Mus musculus Rprd1b (Regulation of nuclear pre-mRNA domain-containing protein 1B) (entries 1 to 175 of 351)

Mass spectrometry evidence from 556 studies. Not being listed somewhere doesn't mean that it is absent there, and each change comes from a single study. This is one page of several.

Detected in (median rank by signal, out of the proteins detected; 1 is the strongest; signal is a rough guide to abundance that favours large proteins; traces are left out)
- γδT17 cells [no. 410 of 6100 (1 study)]
- back skin [no. 420 of 3600 (1 study)]
- B cells [no. 550 of 6000 (3 studies, 520 to 1000)]
- preMegE bone marrow progenitors [no. 500 of 4200 (1 study)]
- spleen B cells [no. 680 of 5900 (2 studies, 670 to 690)]
- preCFU-E bone marrow progenitors [no. 610 of 4400 (1 study)]
- cone photoreceptors [no. 310 of 1100 (1 study)]
- rod photoreceptors [no. 310 of 1100 (1 study)]
- naive CD4+ T cells [no. 560 of 3500 (4 studies, 510 to 600)]
- orthotopic ovarian tumor [no. 300 of 930 (1 study)]
- femur [no. 800 of 6200 (1 study)]
- spleen T cells [no. 590 of 3300 (1 study)]
- CD4+ T cells [no. 830 of 6100 (9 studies, middle half 590 to 1300)]
- forepaw [no. 640 of 3500 (1 study)]
- pelvis [no. 860 of 6100 (1 study)]
- forearm bone [no. 880 of 6400 (1 study)]
- activated B cells [no. 970 of 7800 (2 studies, 720 to 1200)]
- blood progenitor cells [no. 1100 of 8300 (1 study)]
- marginal zone B cells [no. 830 of 4900 (1 study)]
- splenic CD4+ T cells [no. 490 of 1700 (1 study)]
- naive CD8+ T cells [no. 820 of 4700 (2 studies, 630 to 1000)]
- neocortex [no. 860 of 5100 (1 study)]
- splenic marginal zone B cells [no. 840 of 4900 (1 study)]
- splenic red pulp macrophages [no. 960 of 6400 (1 study)]
- astrocytes [no. 1000 of 6800 (2 studies, 760 to 1200)]
- neural retina [no. 960 of 6200 (2 studies, 770 to 1100)]
- BMA3.1A7 cells [no. 920 of 5500 (1 study)]
- primary neurons [no. 1200 of 9200 (1 study)]
- intestine [no. 1100 of 7600 (3 studies, 1000 to 2300)]
- embryonic cerebral cortex [no. 1000 of 6200 (2 studies, 890 to 1200)]
- pluripotent stem cells [no. 1100 of 7000 (1 study)]
- pre-B cells [no. 770 of 3000 (2 studies, 450 to 1100)]
- peritoneal macrophages [no. 1200 of 6800 (1 study)]
- Hoxb8 progenitor cells [no. 990 of 4800 (1 study)]
- muscle satellite cells [no. 760 of 2700 (1 study)]
- hematopoietic stem cells [no. 580 of 1500 (3 studies, 310 to 680)]
- spleen [no. 1200 of 6300 (12 studies, middle half 980 to 1600)]
- retinal progenitor cells [no. 1000 of 4700 (1 study)]
- AML cells [no. 1100 of 5600 (1 study)]
- Hoxb8-derived neutrophils [no. 960 of 3900 (1 study)]
- hematopoietic progenitor cells [no. 1200 of 6600 (1 study)]
- thymus [no. 1400 of 7800 (3 studies, 720 to 1900)]
- paw skin [no. 1400 of 6900 (2 studies, 950 to 1800)]
- peritoneal exudate cells [no. 1100 of 4700 (1 study)]
- kidney medullary cells [no. 1100 of 4200 (1 study)]
- CD8+ T cells [no. 1300 of 6500 (15 studies, middle half 1000 to 1700)]
- bone marrow pro/pre-B cells [no. 1100 of 4200 (1 study)]
- calvaria [no. 1100 of 4600 (1 study)]
- bEnd.3 cells [no. 1200 of 5300 (2 studies, 1200 to 1300)]
- mammary xenograft tumor (Homo sapiens with Mus musculus) [no. 1500 of 8100 (1 study)]
- peritoneal mast cells [no. 1200 of 4700 (1 study)]
- microglia [no. 1300 of 6100 (8 studies, middle half 760 to 1600)]
- activated splenocytes [no. 1200 of 5000 (1 study)]
- round spermatids [no. 1300 of 6100 (2 studies, 1200 to 1500)]
- retina [no. 950 of 3100 (15 studies, middle half 720 to 1200)]
- J774A.1 cells [no. 1300 of 5900 (1 study)]
- brain endothelial cells [no. 1100 of 4300 (5 studies, 900 to 1600)]
- spinal cord stem cell cultures [no. 1200 of 4900 (1 study)]
- Paneth cells [no. 1200 of 4600 (1 study)]
- blood myeloid cells [no. 1400 of 6000 (1 study)]
- small cell lung cancer cells [no. 1300 of 5700 (1 study)]
- Ba/F3 cells [no. 1200 of 4900 (3 studies, 870 to 1500)]
- forebrain [no. 1600 of 7600 (1 study)]
- pancreatic islets [no. 1400 of 5900 (5 studies, 790 to 1600)]
- hepatoma cells [no. 1700 of 8600 (1 study)]
- muscle stem cells [no. 1400 of 5900 (2 studies, 1000 to 1700)]
- Paneth cells (Mus musculus with Salmonella enterica) [no. 1200 of 4600 (1 study)]
- neural stem cells [no. 1200 of 4000 (3 studies, 740 to 1600)]
- neuroblastoma tumor [no. 1700 of 8200 (2 studies)]
- immortalized macrophages [no. 1300 of 4900 (1 study)]
- pancreatic epithelial cells [no. 1400 of 5400 (1 study)]
- spermatocytes [no. 1600 of 7000 (1 study)]
- MutuDC cells [no. 1500 of 6400 (1 study)]
- somites [no. 1600 of 7500 (1 study)]
- BV-2 cells [no. 1500 of 6000 (5 studies, 1200 to 1800)]
- type II pneumocytes [no. 770 of 1600 (1 study)]
- cardiac outflow tract [no. 1500 of 6200 (1 study)]
- tail tendon [no. 920 of 2300 (1 study)]
- bone marrow neutrophils [no. 1200 of 4000 (3 studies, 920 to 1500)]
- lung tumor [no. 1400 of 5000 (2 studies, 780 to 1900)]
- T cells [no. 1400 of 5100 (4 studies, 480 to 1500)]
- fetal liver HSPCs [no. 1200 of 3800 (1 study)]
- natural killer cells [no. 1300 of 4600 (1 study)]
- mast cells [no. 1600 of 6600 (1 study)]
- bone marrow inflammatory monocytes [no. 1600 of 6700 (1 study)]
- LSK hematopoietic stem and progenitor cells [no. 770 of 1500 (1 study)]
- T-cell blasts [no. 1300 of 4100 (1 study)]
- spinal cord macrophages [no. 1800 of 8400 (1 study)]
- Neuro-2a cells [no. 1700 of 6900 (3 studies, 1300 to 1700)]
- intestinal crypts [no. 1200 of 3800 (2 studies, 580 to 1900)]
- anterior presomitic mesoderm [no. 1800 of 7500 (1 study)]
- glomeruli [no. 2000 of 9700 (1 study)]
- E0771 cells [no. 1600 of 6000 (1 study)]
- immortalized bone marrow-derived macrophages [no. 1400 of 4400 (5 studies, 1100 to 1800)]
- bone marrow monocytes [no. 1300 of 4100 (1 study)]
- LLC cells [no. 1500 of 5500 (1 study)]
- C2C12 myotubes [no. 1500 of 5300 (2 studies, 1100 to 2000)]
- MIN6 cells [no. 1600 of 5600 (2 studies, 880 to 2300)]
- pancreatic cancer cells [no. 1800 of 7100 (1 study)]
- cytotoxic T cells [no. 1700 of 6600 (5 studies, 1300 to 2000)]
- KPK cells [no. 1300 of 3700 (1 study)]
- glomerulus [no. 1700 of 6100 (3 studies, 1400 to 2100)]
- RAW264.7 cells [no. 1600 of 5300 (3 studies, 850 to 2200)]
- liver endothelial cells [no. 1400 of 4100 (1 study)]
- Th2 cells [no. 1800 of 7200 (2 studies, 1500 to 2100)]
- head [no. 1600 of 5800 (1 study)]
- kidney abscess (Mus musculus with Staphylococcus aureus) [no. 1000 of 2100 (1 study)]
- alveolar type 2 cells [no. 1300 of 3700 (1 study)]
- dentate gyrus granule cell layer [no. 1300 of 3700 (1 study)]
- lung neutrophils [no. 1400 of 4000 (2 studies, 800 to 2000)]
- blastocyst [no. 1500 of 4300 (4 studies, 1200 to 1600)]
- inhibitory forebrain neurons [no. 1400 of 3800 (1 study)]
- forebrain excitatory neurons [no. 1500 of 4700 (1 study)]
- Hepa 1-6 cells [no. 1800 of 6100 (2 studies, 1500 to 2000)]
- skeletal muscle [no. 1600 of 5200 (4 studies, 800 to 2400)]
- embryo [no. 1700 of 5700 (1 study)]
- mammary tumor cells [no. 1200 of 2800 (2 studies, 1100 to 1300)]
- KP-1 cells [no. 1400 of 3600 (1 study)]
- iKras PDAC cells [no. 1700 of 5100 (1 study)]
- LM3 cells [no. 1800 of 5800 (1 study)]
- abscess interface (Mus musculus with Staphylococcus aureus) [no. 1100 of 2200 (1 study)]
- activated CD4+ T cells [no. 1600 of 4600 (2 studies, 1400 to 1900)]
- macrophages [no. 1800 of 5500 (2 studies, 1600 to 1900)]
- pancreas [no. 2100 of 7400 (2 studies, 2000 to 2200)]
- skin [no. 1800 of 5400 (2 studies, 1500 to 2000)]
- glomerular endothelial cells [no. 1500 of 4000 (1 study)]
- embryonic stem cells [no. 1700 of 5000 (25 studies, middle half 1500 to 2200)]
- lung adenocarcinoma cells [no. 1800 of 5500 (1 study)]
- CT26 cells [no. 1100 of 2100 (1 study)]
- morula [no. 1600 of 4300 (2 studies, 1400 to 1800)]
- leukemia stem cells [no. 1900 of 6100 (2 studies, 1800 to 2000)]
- cortical thymic epithelial cells [no. 1300 of 2900 (1 study)]
- neural progenitor cells [no. 1700 of 4600 (2 studies, 1100 to 2200)]
- activated T cells [no. 1200 of 2300 (1 study)]
- Pfa1 cells [no. 1600 of 4100 (1 study)]
- colon crypt stem cells [no. 990 of 1600 (1 study)]
- intestinal epithelial cells [no. 2100 of 7300 (1 study)]
- ovary [no. 2100 of 6900 (2 studies, 1700 to 2400)]
- mIMCD-3 cells [no. 1800 of 5100 (2 studies, 1400 to 2100)]
- cultured microglia [no. 2100 of 7000 (1 study)]
- gastruloids [no. 1800 of 5000 (1 study)]
- lymph node T cells [no. 2100 of 7000 (1 study)]
- posterior presomitic mesoderm [no. 2200 of 7400 (1 study)]
- colon epithelium (Mus musculus with Citrobacter rodentium) [no. 2000 of 6300 (1 study)]
- bone marrow [no. 1700 of 4400 (4 studies, 1200 to 2300)]
- bone marrow-derived macrophages [no. 2000 of 6200 (7 studies, 1100 to 2800)]
- cortical GFP-negative cells [no. 1600 of 3900 (2 studies, 1200 to 2000)]
- lung [no. 2000 of 5800 (17 studies, middle half 1400 to 2300)]
- embryonic fibroblasts [no. 1900 of 5300 (24 studies, middle half 1700 to 2200)]
- Pfa1 embryonic fibroblasts [no. 1400 of 2800 (1 study)]
- fibroblasts [no. 2100 of 6400 (2 studies, 1700 to 2500)]
- Th17 cells [no. 1800 of 4600 (2 studies, 1000 to 2500)]
- CLU177 cells [no. 1700 of 4100 (1 study)]
- jejunum [no. 1900 of 5400 (3 studies, 1900 to 2200)]
- skin fibroblasts [no. 1900 of 5400 (1 study)]
- B16 cells [no. 2000 of 5600 (1 study)]
- cecum [no. 1800 of 4200 (1 study)]
- intestinal organoids [no. 1800 of 4600 (3 studies, 1500 to 1900)]
- cortical neurons (Mus musculus with West Nile virus) [no. 1900 of 4800 (1 study)]
- colon epithelial cells [no. 2100 of 5800 (4 studies, 1500 to 2600)]
- NIH-3T3 cells [no. 1900 of 4900 (7 studies, 1300 to 3500)]
- lung fibroblasts [no. 2300 of 7100 (1 study)]
- olfactory bulb [no. 2000 of 5200 (2 studies, 1900 to 2100)]
- frontal cortex [no. 2100 of 5400 (2 studies, 1500 to 2600)]
- liver sinusoidal endothelial cells [no. 2300 of 6500 (1 study)]
- reticulocytes [no. 1400 of 2500 (1 study)]
- primary myoblasts [no. 2000 of 5000 (2 studies, 1900 to 2100)]
- cerebellum [no. 2200 of 5700 (8 studies, middle half 1800 to 2700)]
- large intestine [no. 2400 of 7300 (1 study)]
- bone marrow-derived dendritic cells (Mus musculus with Murine coronavirus) [no. 1400 of 2600 (1 study)]
- cortical cultures [no. 1900 of 4200 (1 study)]
- stomach [no. 2500 of 7700 (3 studies, 2000 to 3500)]
- ML-1 cells [no. 2400 of 7000 (1 study)]
- granulosa cells [no. 1700 of 3200 (1 study)]
- 8-cell embryo [no. 1900 of 3900 (2 studies, 1600 to 2100)]